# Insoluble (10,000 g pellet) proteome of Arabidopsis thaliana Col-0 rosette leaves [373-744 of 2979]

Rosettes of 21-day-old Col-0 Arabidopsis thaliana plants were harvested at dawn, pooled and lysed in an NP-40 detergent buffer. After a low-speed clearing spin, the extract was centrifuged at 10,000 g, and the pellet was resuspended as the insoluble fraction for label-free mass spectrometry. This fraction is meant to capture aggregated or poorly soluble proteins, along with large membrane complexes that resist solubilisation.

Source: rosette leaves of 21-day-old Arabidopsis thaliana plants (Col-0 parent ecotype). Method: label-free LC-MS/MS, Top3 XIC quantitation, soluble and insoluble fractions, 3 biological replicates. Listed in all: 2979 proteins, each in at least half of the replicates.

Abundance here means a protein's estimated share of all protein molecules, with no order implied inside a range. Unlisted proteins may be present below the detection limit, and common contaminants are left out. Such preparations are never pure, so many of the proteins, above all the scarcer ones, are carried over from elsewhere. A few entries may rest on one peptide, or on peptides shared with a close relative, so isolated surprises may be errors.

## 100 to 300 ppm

| gene | name | known location |
| --- | --- | --- |
| AAE3 | Oxalate--CoA ligase | cytoplasm |
| ADH2 | Alcohol dehydrogenase class-3 | cytoplasm |
| AED3 | Aspartyl protease AED3 | secreted and extracellular space |
| AHA2 | ATPase 2, plasma membrane-type | cell membrane |
| ALATS | Alanine--tRNA ligase | mitochondrion and cytoplasm |
| AMC4 | Metacaspase-4 | cytoplasm and cytosol |
| AMY3 | Alpha-amylase 3, chloroplastic | plastid and chloroplast |
| ARP4 | Actin-related protein 4 | nucleus and cytoplasm |
| ASN2 | Asparagine synthetase [glutamine-hydrolyzing] 2 |  |
| ASP1 | Aspartate aminotransferase, mitochondrial | mitochondrion |
| At1g09620 | Leucine--tRNA ligase, cytoplasmic | cytoplasm and cytosol |
| At1g26850 | Probable methyltransferase PMT2 | Golgi |
| At1g51060 | Probable histone H2A.1 | nucleus and chromosome |
| At1g70730 | Probable phosphoglucomutase, cytoplasmic 2 | cytoplasm |
| At2g31390 | Probable fructokinase-1 |  |
| At3g02730 | Thioredoxin F1, chloroplastic | plastid and chloroplast |
| At3g11710 | Lysine--tRNA ligase, cytoplasmic | cytoplasm and cytosol |
| At3g13930 | Dihydrolipoyllysine-residue acetyltransferase component 2 of pyruvate dehydrogenase complex, mitochondrial | mitochondrion |
| At3g52300 | ATP synthase subunit d, mitochondrial | mitochondrion |
| At3g63540 | Thylakoid lumenal 19 kDa protein, chloroplastic | plastid and chloroplast |
| At4g10480 | Nascent polypeptide-associated complex subunit alpha-like protein 4 |  |
| At5g02240 | Uncharacterized protein At5g02240 |  |
| At5g27670 | Probable histone H2A.5 | nucleus and chromosome |
| At5g52840 | Probable NADH dehydrogenase [ubiquinone] 1 alpha subcomplex subunit 5, mitochondrial | mitochondrion |
| BAS1 | 2-Cys peroxiredoxin BAS1, chloroplastic | plastid and chloroplast |
| BOU | Mitochondrial carnitine/acylcarnitine carrier-like protein | mitochondrion |
| BTR1 | Protein BTR1 | cytoplasm |
| CAP1 | Cyclase-associated protein 1 |  |
| CBBY | CBBY-like protein | plastid and chloroplast |
| CCH | Copper transport protein CCH |  |
| CLPB3 | Chaperone protein ClpB3, chloroplastic | plastid and chloroplast |
| CLPP4 | ATP-dependent Clp protease proteolytic subunit 4, chloroplastic | plastid and chloroplast |
| CLPP5 | ATP-dependent Clp protease proteolytic subunit 5, chloroplastic | plastid and chloroplast |
| CLPR2 | ATP-dependent Clp protease proteolytic subunit-related protein 2, chloroplastic | plastid and chloroplast |
| CLPT2 | ATP-dependent Clp protease ATP-binding subunit CLPT2, chloroplastic | plastid and chloroplast |
| CP33 | RNA-binding protein CP33, chloroplastic | plastid and chloroplast |
| CRD1 | Magnesium-protoporphyrin IX monomethyl ester [oxidative] cyclase, chloroplastic | plastid and chloroplast |
| CYP18-4 | Peptidyl-prolyl cis-trans isomerase CYP18-4 | cytoplasm |
| CYP26-2 | Peptidyl-prolyl cis-trans isomerase CYP26-2, chloroplastic | plastid and chloroplast |
| DEGP5 | Protease Do-like 5, chloroplastic | plastid and chloroplast |
| DHAD | Dihydroxy-acid dehydratase, chloroplastic | plastid and chloroplast |
| DHAR1 | Glutathione S-transferase DHAR1, mitochondrial | mitochondrion and cytoplasm |
| DRP1E | Phragmoplastin DRP1E | cytoplasm and cytoskeleton |
| DTX52 | Protein DETOXIFICATION 52 | late endosome membrane |
| DXR | 1-deoxy-D-xylulose 5-phosphate reductoisomerase, chloroplastic | plastid and chloroplast |
| EBP1 | ERBB-3 BINDING PROTEIN 1 | nucleus |
| EMB2761 | Threonine--tRNA ligase, chloroplastic/mitochondrial 2 | plastid and chloroplast |
| FDH1 | Formate dehydrogenase, chloroplastic/mitochondrial | mitochondrion and plastid |
| FFC | Signal recognition particle subunit SRP54, chloroplastic | plastid and chloroplast |
| FSD1 | Superoxide dismutase [Fe] 1, chloroplastic | cell membrane and plastid |
| GAD2 | Glutamate decarboxylase 2 |  |
| GER3 | Germin-like protein subfamily 3 member 3 | secreted and extracellular space |
| GLDP2 | Glycine dehydrogenase (decarboxylating) 2, mitochondrial | mitochondrion |
| GRF10 | 14-3-3-like protein GF14 epsilon | nucleus and cytoplasm |
| GRF2 | 14-3-3-like protein GF14 omega | nucleus and cytoplasm |
| GRF5 | 14-3-3-like protein GF14 upsilon | cytoplasm and nucleus |
| GRF9 | 14-3-3-like protein GF14 mu | nucleus and cytoplasm |
| GRXC2 | Glutaredoxin-C2 | cytoplasm |
| GSA1 | Glutamate-1-semialdehyde 2,1-aminomutase 1, chloroplastic | plastid and chloroplast |
| GSH1 | Glutamate--cysteine ligase, chloroplastic | plastid and chloroplast |
| GSTF2 | Glutathione S-transferase F2 | cytoplasm and cytosol |
| HDT3 | Histone deacetylase HDT3 | nucleus and nucleolus |
| HEMB1 | Delta-aminolevulinic acid dehydratase 1, chloroplastic | plastid and chloroplast |
| HIR2 | Hypersensitive-induced response protein 2 | cell membrane |
| HIR3 | Hypersensitive-induced response protein 3 | cell membrane |
| HMGB4 | High mobility group B protein 4 | nucleus and cytoplasm |
| HSP70-9 | Heat shock 70 kDa protein 9, mitochondrial | mitochondrion and cytoplasm |
| IIL1 | 3-isopropylmalate dehydratase large subunit, chloroplastic | plastid and chloroplast |
| IPUT1 | Inositol phosphorylceramide glucuronosyltransferase 1 | Golgi |
| KAS1 | 3-oxoacyl-[acyl-carrier-protein] synthase I, chloroplastic | plastid and chloroplast |
| KIN14A | Kinesin-like protein KIN-14A | nucleus and cytoplasm |
| LTA2 | Dihydrolipoyllysine-residue acetyltransferase component 4 of pyruvate dehydrogenase complex, chloroplastic | plastid and chloroplast |
| LTPG1 | Non-specific lipid transfer protein GPI-anchored 1 | cell membrane and secreted |
| MFP1 | MAR-binding filament-like protein 1 | plastid and chloroplast |
| MP3 | Probable steroid-binding protein 3 | nucleus |
| MPA1 | Puromycin-sensitive aminopeptidase |  |
| MRL1 | Pentatricopeptide repeat-containing protein MRL1, chloroplastic | plastid and chloroplast |
| MTACP2 | Acyl carrier protein 2, mitochondrial | mitochondrion |
| NAA15 | N-terminal acetyltransferase A complex auxiliary subunit NAA15 |  |
| ndhH | NAD(P)H-quinone oxidoreductase subunit H, chloroplastic | plastid and chloroplast |
| ndhU | NAD(P)H-quinone oxidoreductase subunit U, chloroplastic | plastid and chloroplast |
| NDPK3 | Nucleoside diphosphate kinase III, chloroplastic/mitochondrial | plastid and chloroplast |
| NIA2 | Nitrate reductase [NADH] 2 |  |
| NOP5-2 | Probable nucleolar protein 5-2 | nucleus and nucleolus |
| OEP24B | Outer envelope pore protein 24B, chloroplastic | plastid and etioplast membrane |
| OEP80 | Outer envelope protein 80, chloroplastic | plastid and chloroplast |
| OSCA3.1 | Hyperosmolality-gated Ca2+ permeable channel 3.1 | membrane |
| OVA6 | Proline--tRNA ligase, chloroplastic/mitochondrial | plastid and chloroplast |
| PAT | Bifunctional aspartate aminotransferase and glutamate/aspartate-prephenate aminotransferase | plastid and chloroplast |
| PDH2 | Pyruvate dehydrogenase E1 component subunit beta-1, mitochondrial | mitochondrion |
| PDIL1-1 | Protein disulfide isomerase-like 1-1 | endoplasmic reticulum and vacuole |
| PDIL2-1 | Protein disulfide-isomerase like 2-1 | endoplasmic reticulum |
| PER34 | Peroxidase 34 | secreted and vacuole |
| PGM1 | 2,3-bisphosphoglycerate-independent phosphoglycerate mutase 1 | cytoplasm |
| PGMP | Phosphoglucomutase, chloroplastic | plastid and chloroplast |
| PIN1 | Peptidyl-prolyl cis-trans isomerase Pin1 |  |
| PIP2-1 | Aquaporin PIP2-1 | cell membrane |
| PME3 | Pectinesterase/pectinesterase inhibitor 3 | secreted and extracellular space |
| PNSB1 | Photosynthetic NDH subunit of subcomplex B 1, chloroplastic | plastid and chloroplast |
| PNSL3 | Photosynthetic NDH subunit of lumenal location 3, chloroplastic | plastid and chloroplast |
| PORB | Protochlorophyllide reductase B, chloroplastic | plastid and chloroplast |
| PPL1 | PsbP-like protein 1, chloroplastic | plastid and chloroplast |
| PPOX1 | Protoporphyrinogen oxidase 1, chloroplastic | plastid and chloroplast |
| PRXIIB | Peroxiredoxin-2B | cytoplasm |
| RD21A | Cysteine proteinase RD21A | vacuole and Golgi |
| RH56 | DEAD-box ATP-dependent RNA helicase 56 | nucleus |
| RHM2 | Trifunctional UDP-glucose 4,6-dehydratase/UDP-4-keto-6-deoxy-D-glucose 3,5-epimerase/UDP-4-keto-L-rhamnose-reductase RHM2 |  |
| RPL12B | Large ribosomal subunit protein uL11y |  |
| rpl14 | Large ribosomal subunit protein uL14c | plastid and chloroplast |
| RPL18 | Large ribosomal subunit protein uL18c | plastid and chloroplast |
| RPL26A | Large ribosomal subunit protein uL24z |  |
| RPL27C | Large ribosomal subunit protein eL27x |  |
| RPL29 | Large ribosomal subunit protein uL29c | plastid and chloroplast |
| rpl32 | Large ribosomal subunit protein bL32c | plastid and chloroplast |
| RPL32A | Large ribosomal subunit protein eL32z |  |
| RPL35A | Large ribosomal subunit protein uL29z |  |
| RPL37AC | Large ribosomal subunit protein eL43y |  |
| RPL6A | Large ribosomal subunit protein eL6z |  |
| RPL7AB | Large ribosomal subunit protein eL8y |  |
| RPS10B | Small ribosomal subunit protein eS10y | cytoplasm |
| RPS10C | Small ribosomal subunit protein eS10x | cytoplasm |
| rps12-A | Small ribosomal subunit protein uS12cz/uS12cy | plastid and chloroplast |
| RPS14A | Small ribosomal subunit protein uS11z | cytoplasm |
| rps15 | Small ribosomal subunit protein uS15c | plastid and chloroplast |
| rps18 | Small ribosomal subunit protein bS18c | plastid and chloroplast |
| RPS19C | Small ribosomal subunit protein eS19x |  |
| rps2 | Small ribosomal subunit protein uS2c | plastid and chloroplast |
| RPS27AB | Ubiquitin-ribosomal protein eS31y fusion protein | cytoplasm and nucleus |
| RPS3AA | Small ribosomal subunit protein eS1z | cytoplasm |
| RPS9 | Small ribosomal subunit protein uS9c | plastid and chloroplast |
| RPT3 | 26S proteasome regulatory subunit 6B homolog | cytoplasm and nucleus |
| SNX1 | Sorting nexin 1 | cytoplasm and endosome membrane |
| SOX | Sulfite oxidase | peroxisome |
| SR34 | Serine/arginine-rich-splicing factor SR34 | nucleus and nucleoplasm |
| STIC2 | Nucleoid-associated protein At2g24020, chloroplastic | plastid and chloroplast |
| SYT1 | Synaptotagmin-1 | cell membrane and endosome membrane |
| THFS | Formate--tetrahydrofolate ligase |  |
| THIC | Phosphomethylpyrimidine synthase, chloroplastic | plastid and chloroplast |
| TIC100 | Protein TIC 100 | plastid and chloroplast |
| TIC56 | Protein TIC 56, chloroplastic | plastid and chloroplast |
| TIF3E1 | Eukaryotic translation initiation factor 3 subunit E | cytoplasm and nucleus |
| TIF3I1 | Eukaryotic translation initiation factor 3 subunit I | cytoplasm |
| TL17 | Thylakoid lumenal 17.4 kDa protein, chloroplastic | plastid and chloroplast |
| TOC34 | Translocase of chloroplast 34, chloroplastic | plastid and chloroplast |
| TOM40-1 | Mitochondrial import receptor subunit TOM40-1 | mitochondrion |
| TPP2 | Tripeptidyl-peptidase 2 |  |
| TPT | Triose phosphate/phosphate translocator TPT, chloroplastic | plastid and chloroplast |
| TUBA5 | Tubulin alpha-5 chain | cytoplasm and cytoskeleton |
| TUBB4 | Tubulin beta-4 chain | cytoplasm and cytoskeleton |
| VDAC4 | Mitochondrial outer membrane protein porin 4 | cell membrane and mitochondrion |
| VHA-C | V-type proton ATPase subunit C | vacuole |
| VHA-E1 | V-type proton ATPase subunit E1 | vacuole |
| VHA-G1 | V-type proton ATPase subunit G1 | cell membrane and vacuole |
| XTH4 | Xyloglucan endotransglucosylase/hydrolase protein 4 | secreted and cell wall |

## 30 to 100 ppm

| gene | protein | known location |
| --- | --- | --- |
| ABCG36 | ABC transporter G family member 36 | cell membrane and Golgi |
| ABCI6 | ABC transporter I family member 6, chloroplastic | plastid and chloroplast |
| ACO2 | Aconitate hydratase 2, mitochondrial | mitochondrion |
| ACT7 | Actin-7 | cytoplasm and cytoskeleton |
| ADF3 | Actin-depolymerizing factor 3 | cytoplasm and cytoskeleton |
| AGM1 | Arabinogalactan O-methyltransferase 1 | Golgi |
| AHA11 | ATPase 11, plasma membrane-type | membrane |
| ALAAT1 | Alanine aminotransferase 1, mitochondrial | mitochondrion |
| ALDH2C4 | Aldehyde dehydrogenase family 2 member C4 | cytoplasm and cytosol |
| APM1 | Aminopeptidase M1 | membrane and microsome membrane |
| APS2 | ATP sulfurylase 2 | plastid and chloroplast |
| APXS | L-ascorbate peroxidase S, chloroplastic/mitochondrial | mitochondrion and plastid |
| ARF1 | ADP-ribosylation factor 1 | Golgi and endosome |
| At1g09640 | Probable elongation factor 1-gamma 1 |  |
| At1g17220 | Translation initiation factor IF-2, chloroplastic | plastid and chloroplast |
| At1g23190 | Probable phosphoglucomutase, cytoplasmic 1 | cytoplasm |
| At1g29880 | Glycine--tRNA ligase, mitochondrial 1 | mitochondrion and cytoplasm |
| At1g30230 | Elongation factor 1-delta 1 |  |
| At1g48610 | Putative DNA-binding protein At1g48610 | nucleus |
| At1g56190 | Phosphoglycerate kinase 2, chloroplastic | plastid and chloroplast |
| At1g67280 | Probable lactoylglutathione lyase, chloroplastic | plastid and chloroplast |
| At1g78830 | EP1-like glycoprotein 2 | secreted and cell wall |
| At1g78850 | EP1-like glycoprotein 3 | secreted and cell wall |
| At2g19940 | Probable N-acetyl-gamma-glutamyl-phosphate reductase, chloroplastic | plastid and chloroplast |
| At2g20490 | H/ACA ribonucleoprotein complex subunit 3-like protein | nucleus and nucleolus |
| At2g27730 | Uncharacterized protein At2g27730, mitochondrial | mitochondrion |
| At2g30620 | Histone H1.2 | nucleus and chromosome |
| At2g45300 | 3-phosphoshikimate 1-carboxyvinyltransferase, chloroplastic | plastid and chloroplast |
| At3g03920 | Putative H/ACA ribonucleoprotein complex subunit 1-like protein 1 | nucleus and nucleolus |
| At3g53970 | Probable proteasome inhibitor |  |
| At3g62120 | Proline--tRNA ligase, cytoplasmic | cytoplasm and cytosol |
| At4g13200 | Uncharacterized protein At4g13200, chloroplastic | plastid and chloroplast |
| At4g20830 | Berberine bridge enzyme-like 19 | secreted and cell wall |
| At4g22670 | FAM10 family protein At4g22670 |  |
| At4g39280 | Phenylalanine--tRNA ligase alpha subunit, cytoplasmic | cytoplasm and cytosol |
| At5g06290 | 2-Cys peroxiredoxin BAS1-like, chloroplastic | plastid and chloroplast |
| At5g07340 | Calnexin homolog 2 | endoplasmic reticulum |
| At5g08180 | H/ACA ribonucleoprotein complex subunit 2-like protein | nucleus and nucleolus |
| At5g13450 | ATP synthase subunit O, mitochondrial | mitochondrion |
| At5g19240 | Uncharacterized GPI-anchored protein At5g19240 | cell membrane |
| At5g19370 | Rhodanese-like/PpiC domain-containing protein 12, chloroplastic | plastid and chloroplast |
| At5g26710 | Glutamate--tRNA ligase, cytoplasmic | cytoplasm and cytosol |
| At5g27470 | Serine--tRNA ligase, cytoplasmic | cytoplasm and cytosol |
| At5g64030 | Probable methyltransferase PMT26 | Golgi |
| ATJ3 | Chaperone protein dnaJ 3 | membrane |
| ATS1 | Glycerol-3-phosphate acyltransferase, chloroplastic | plastid and chloroplast |
| ATX1 | Copper transport protein ATX1 | cytoplasm and cytosol |
| BGLU44 | Beta-glucosidase 44 | secreted |
| CBSX2 | CBS domain-containing protein CBSX2, chloroplastic | plastid and chloroplast |
| CCT1 | T-complex protein 1 subunit alpha | cytoplasm |
| CDSP32 | Thioredoxin-like protein CDSP32, chloroplastic | plastid and chloroplast |
| CGR2 | Probable pectin methylesterase CGR2 | Golgi |
| CIP1 | COP1-interactive protein 1 | cell membrane and cytoplasm |
| CLPR1 | ATP-dependent Clp protease proteolytic subunit-related protein 1, chloroplastic | plastid and chloroplast |
| CLPR3 | ATP-dependent Clp protease proteolytic subunit-related protein 3, chloroplastic | plastid and chloroplast |
| CLPR4 | ATP-dependent Clp protease proteolytic subunit-related protein 4, chloroplastic | plastid and chloroplast |
| CLPT1 | ATP-dependent Clp protease ATP-binding subunit CLPT1, chloroplastic | plastid and chloroplast |
| CNX1 | Calnexin homolog 1 | endoplasmic reticulum |
| CORI3 | Cystine lyase CORI3 |  |
| COX6B-1 | Cytochrome c oxidase subunit 6b-1 | mitochondrion |
| CPK3 | Calcium-dependent protein kinase 3 | cytoplasm and nucleus |
| CPN10 | 10 kDa chaperonin, mitochondrial | mitochondrion |
| CPN10-2 | 10 kDa chaperonin 2, chloroplastic | plastid and chloroplast |
| CPN60 | Chaperonin CPN60, mitochondrial | mitochondrion |
| CRT1 | Calreticulin-1 | endoplasmic reticulum |
| CSY4 | Citrate synthase 4, mitochondrial | mitochondrion |
| CURT1B | Protein CURVATURE THYLAKOID 1B, chloroplastic | plastid and chloroplast |
| CYP97C1 | Carotene epsilon-monooxygenase, chloroplastic | plastid and chloroplast |
| CYS1 | Cysteine proteinase inhibitor 1 |  |
| CYTB5-E | Cytochrome b5 isoform E | cell membrane and endoplasmic reticulum |
| DAP | LL-diaminopimelate aminotransferase, chloroplastic | plastid and chloroplast |
| DAPF | Diaminopimelate epimerase, chloroplastic | plastid and chloroplast |
| DIM | Delta(24)-sterol reductase | microsome membrane |
| DIT2-1 | Dicarboxylate transporter 2.1, chloroplastic | plastid and chloroplast |
| DRP1C | Phragmoplastin DRP1C | cytoplasm and cytoskeleton |
| DRP2A | Dynamin-2A | cytoplasm and cytosol |
| DRP2B | Dynamin-2B | cytoplasm and cytoskeleton |
| ECR | Very-long-chain enoyl-CoA reductase | endoplasmic reticulum |
| EIF(ISO)4G1 | Eukaryotic translation initiation factor isoform 4G-1 |  |
| EIF4A3 | Eukaryotic initiation factor 4A-III homolog | nucleus and nucleoplasm |
| EMB1144 | Chorismate synthase, chloroplastic | plastid and chloroplast |
| EMB2360 | Glutathione reductase, chloroplastic | plastid and chloroplast |
| EMB86 | Alanine--tRNA ligase, chloroplastic/mitochondrial | plastid and chloroplast |
| FAB2 | Stearoyl-[acyl-carrier-protein] 9-desaturase 7, chloroplastic | plastid and chloroplast |
| FBA3 | Fructose-bisphosphate aldolase 3, chloroplastic | plastid and chloroplast |
| FKBP13 | Peptidyl-prolyl cis-trans isomerase FKBP13, chloroplastic | plastid and chloroplast |
| FKBP16-3 | Peptidyl-prolyl cis-trans isomerase FKBP16-3, chloroplastic | plastid and chloroplast |
| FTRC | Ferredoxin-thioredoxin reductase catalytic chain, chloroplastic | plastid and chloroplast |
| GASA1 | Gibberellin-regulated protein 1 | secreted |
| GBSS1 | Granule-bound starch synthase 1, chloroplastic/amyloplastic | plastid and chloroplast |
| GDPDL1 | Glycerophosphodiester phosphodiesterase GDPDL1 | cell membrane |
| GEP | Probable glutamyl endopeptidase, chloroplastic | plastid and chloroplast |
| GLT1 | Glutamate synthase 1 [NADH], chloroplastic | plastid and chloroplast |
| GLYR1 | Glyoxylate/succinic semialdehyde reductase 1 | cytoplasm and cytosol |
| GPX1 | Phospholipid hydroperoxide glutathione peroxidase 1, chloroplastic | plastid and chloroplast |
| GPX6 | Probable phospholipid hydroperoxide glutathione peroxidase 6, mitochondrial | mitochondrion |
| GRF3 | 14-3-3-like protein GF14 psi | cytoplasm and nucleus |
| GRF6 | 14-3-3-like protein G-BOX factor 14 lambda | nucleus and cell membrane |
| GSL-OH | Probable 2-oxoacid dependent dioxygenase |  |
| GSTF10 | Glutathione S-transferase F10 | cytoplasm and cytosol |
| GSTL3 | Glutathione S-transferase L3 | cytoplasm and cytosol |
| GSTU5 | Glutathione S-transferase U5 | cytoplasm and cytosol |
| GWD3 | Phosphoglucan, water dikinase, chloroplastic | plastid and chloroplast |
| HCF136 | Photosystem II stability/assembly factor HCF136, chloroplastic | plastid and chloroplast |
| HEME1 | Uroporphyrinogen decarboxylase 1, chloroplastic | plastid and chloroplast |
| HHL1 | Protein HHL1, chloroplastic | plastid and chloroplast |
| HISN1A | ATP phosphoribosyltransferase 1, chloroplastic | plastid and chloroplast |
| HOL1 | Thiocyanate methyltransferase 1 |  |
| HPR2 | Glyoxylate/hydroxypyruvate reductase A HPR2 | cytoplasm |
| HSBP | Heat shock factor-binding protein | nucleus and cytoplasm |
| ISPG | 4-hydroxy-3-methylbut-2-en-1-yl diphosphate synthase (ferredoxin), chloroplastic | plastid and chloroplast |
| JAL34 | Jacalin-related lectin 34 |  |
| JAL5 | Jacalin-related lectin 5 |  |
| LAP1 | Leucine aminopeptidase 1 | cytoplasm |
| MLP328 | MLP-like protein 328 |  |
| MLP423 | MLP-like protein 423 |  |
| MOD1 | Enoyl-[acyl-carrier-protein] reductase [NADH], chloroplastic | plastid and chloroplast |
| MPH1 | Protein MAINTENANCE OF PSII UNDER HIGH LIGHT 1 | plastid and chloroplast |
| MPPalpha1 | Probable mitochondrial-processing peptidase subunit alpha-1, mitochondrial | mitochondrion |
| MSD1 | Superoxide dismutase [Mn] 1, mitochondrial | mitochondrion |
| MSR4 | Peptide methionine sulfoxide reductase A4, chloroplastic | plastid and chloroplast |
| MSRB2 | Peptide methionine sulfoxide reductase B2, chloroplastic | plastid and chloroplast |
| NAP1;1 | Nucleosome assembly protein 1;1 | nucleus and cytoplasm |
| NAP1;3 | Nucleosome assembly protein 1;3 | nucleus and cytoplasm |
| ndhM | NAD(P)H-quinone oxidoreductase subunit M, chloroplastic | plastid and chloroplast |
| ndhN | NAD(P)H-quinone oxidoreductase subunit N, chloroplastic | plastid and chloroplast |
| NUDT3 | Nudix hydrolase 3 |  |
| PAB2 | Polyadenylate-binding protein 2 | cytoplasm and nucleus |
| PAB8 | Polyadenylate-binding protein 8 | cytoplasm and nucleus |
| PAP8 | Probable plastid-lipid-associated protein 8, chloroplastic | plastid and chloroplast |
| PBF1 | Proteasome subunit beta type-1 | cytoplasm and nucleus |
| PDH-E1 ALPHA | Pyruvate dehydrogenase E1 component subunit alpha-3, chloroplastic | plastid and chloroplast |
| PED1 | 3-ketoacyl-CoA thiolase 2, peroxisomal | peroxisome and glyoxysome |
| PER12 | Peroxidase 12 | secreted and vacuole |
| PGI1 | Glucose-6-phosphate isomerase 1, chloroplastic | plastid and chloroplast |
| PGM2 | Probable 2,3-bisphosphoglycerate-independent phosphoglycerate mutase 2 | cytoplasm |
| PHS1 | Alpha-glucan phosphorylase 1 | plastid and chloroplast |
| PIP2-7 | Aquaporin PIP2-7 | cell membrane |
| PNP1 | Polyribonucleotide nucleotidyltransferase 1, chloroplastic | plastid and chloroplast |
| PNSB2 | Photosynthetic NDH subunit of subcomplex B 2, chloroplastic | plastid and chloroplast |
| PNSL5 | Photosynthetic NDH subunit of lumenal location 5, chloroplastic | plastid and chloroplast |
| PP2AA3 | Serine/threonine-protein phosphatase 2A 65 kDa regulatory subunit A gamma isoform | cytoplasm and cytosol |
| PPD5 | PsbP domain-containing protein 5, chloroplastic | plastid and chloroplast |
| PPI1 | Proton pump-interactor 1 | cell membrane and endoplasmic reticulum |
| PRXIIF | Peroxiredoxin-2F, mitochondrial | mitochondrion |
| psbL | Photosystem II reaction center protein L | plastid and chloroplast |
| PSRP5 | Large ribosomal subunit protein cL37 | plastid and chloroplast |
| PSRP6 | Large ribosomal subunit protein cL38 | plastid and chloroplast |
| PTAC5 | Protein disulfide isomerase pTAC5, chloroplastic | plastid and chloroplast |
| PUMP5 | Mitochondrial uncoupling protein 5 | mitochondrion |
| PVA11 | Vesicle-associated protein 1-1 | endoplasmic reticulum and protein storage vacuole membrane |
| PYL1 | Abscisic acid receptor PYL1 | cytoplasm and nucleus |
| PYRE-F | Uridine 5'-monophosphate synthase |  |
| QCR7-1 | Cytochrome b-c1 complex subunit 7-1, mitochondrial | mitochondrion |
| RAF1.2 | Rubisco accumulation factor 1.2, chloroplastic | plastid and chloroplast |
| RHM1 | Trifunctional UDP-glucose 4,6-dehydratase/UDP-4-keto-6-deoxy-D-glucose 3,5-epimerase/UDP-4-keto-L-rhamnose-reductase RHM1 | cytoplasm and cytosol |
| RHON1 | Rho-N domain-containing protein 1, chloroplastic | plastid and chloroplast |
| RKL1 | Probable inactive receptor kinase At1g48480 | cell membrane |
| RP1 | Pyruvate, phosphate dikinase regulatory protein 1, chloroplastic | plastid and chloroplast |
| RPL10AA | Large ribosomal subunit protein uL1z |  |
| RPL10AB | Large ribosomal subunit protein uL1y |  |
| RPL10C | Large ribosomal subunit protein uL16x |  |
| RPL11B | Large ribosomal subunit protein uL5y/uL5x/uL5w | nucleus and cytoplasm |
| RPL13AA | Large ribosomal subunit protein uL13z |  |
| RPL17 | Large ribosomal subunit protein bL17c | plastid and chloroplast |
| RPL18B | Large ribosomal subunit protein eL18y | cytoplasm |
| rpl20 | Large ribosomal subunit protein bL20c | plastid and chloroplast |
| RPL21 | Large ribosomal subunit protein bL21c | plastid and chloroplast |
| RPL22C | Large ribosomal subunit protein eL22y |  |
| RPL24B | Large ribosomal subunit protein eL24y | cytoplasm and nucleus |
| RPL35AD | Large ribosomal subunit protein eL33x |  |
| RPL36A | Large ribosomal subunit protein eL36z |  |
| RPL36C | Large ribosomal subunit protein eL36x |  |
| RPL7C | Large ribosomal subunit protein uL30x |  |
| RPL8A | Large ribosomal subunit protein uL2z | cytoplasm |
| RPL9B | Large ribosomal subunit protein uL6z/uL6y |  |
| RPN1A | 26S proteasome non-ATPase regulatory subunit 2 homolog A | nucleus and cytoplasm |
| RPN2 | Dolichyl-diphosphooligosaccharide--protein glycosyltransferase subunit 2 | endoplasmic reticulum |
| RPP2B | Large ribosomal subunit protein P2y |  |
| RPS12A | Small ribosomal subunit protein eS12z |  |
| rps14 | Small ribosomal subunit protein uS14c | plastid and chloroplast |
| rps19 | Small ribosomal subunit protein uS19c | plastid and chloroplast |
| RPS24B | Small ribosomal subunit protein eS24y |  |
| RPS26C | Small ribosomal subunit protein eS26x |  |
| RPS2A | Small ribosomal subunit protein uS5z |  |
| RPS30A | Small ribosomal subunit protein eS30z/eS30y/eS30x |  |
| RPS31 | Small ribosomal subunit protein bTHXc | plastid and chloroplast |
| RPS6 | Small ribosomal subunit protein bS6c | plastid and chloroplast |
| RPT5A | 26S proteasome regulatory subunit 6A homolog A | cytoplasm and nucleus |
| RTNLB1 | Reticulon-like protein B1 | endoplasmic reticulum and cell membrane |
| SAM1 | S-adenosylmethionine synthase 1 | cytoplasm |
| SBP1 | Selenium-binding protein 1 |  |
| SBP2 | Selenium-binding protein 2 |  |
| SDH | Sorbitol dehydrogenase | mitochondrion and cell membrane |
| SFGH | S-formylglutathione hydrolase |  |
| SPS1 | Sucrose-phosphate synthase 1 |  |
| STR4A | Rhodanese-like domain-containing protein 4A, chloroplastic | plastid and chloroplast |
| STR9 | Rhodanese-like domain-containing protein 9, chloroplastic | plastid and chloroplast |
| SVR3 | Putative elongation factor TypA-like SVR3, chloroplastic | plastid and chloroplast |
| TAP46 | PP2A regulatory subunit TAP46 |  |
| TIF3D1 | Eukaryotic translation initiation factor 3 subunit D | cytoplasm |
| TIF3F1 | Eukaryotic translation initiation factor 3 subunit F | cytoplasm |
| TIF3H1 | Eukaryotic translation initiation factor 3 subunit H | cytoplasm |
| TIF3K1 | Eukaryotic translation initiation factor 3 subunit K | cytoplasm |
| TOM9-2 | Mitochondrial import receptor subunit TOM9-2 | mitochondrion |
| TS1 | Threonine synthase 1, chloroplastic | plastid and chloroplast |
| TUBB2 | Tubulin beta-2 chain | cytoplasm and cytoskeleton |
| UBA1 | Ubiquitin-activating enzyme E1 1 |  |
| UGP1 | UTP--glucose-1-phosphate uridylyltransferase 1 | cytoplasm |
| UMK3 | UMP-CMP kinase 3 | cytoplasm and nucleus |
| UPP | Uracil phosphoribosyltransferase, chloroplastic | plastid and chloroplast |
| VAMP722 | Vesicle-associated membrane protein 722 | cell membrane and early endosome membrane |
| VHA-a3 | V-type proton ATPase subunit a3 | vacuole |
| VHA-B3 | V-type proton ATPase subunit B3 | vacuole |
| VHA-D | V-type proton ATPase subunit D | vacuole |
| VIPP1 | Membrane-associated protein VIPP1, chloroplastic | plastid and chloroplast |
| VTE3 | 2-methyl-6-phytyl-1,4-hydroquinone methyltransferase, chloroplastic | plastid and chloroplast |
| XTH7 | Probable xyloglucan endotransglucosylase/hydrolase protein 7 | secreted and cell wall |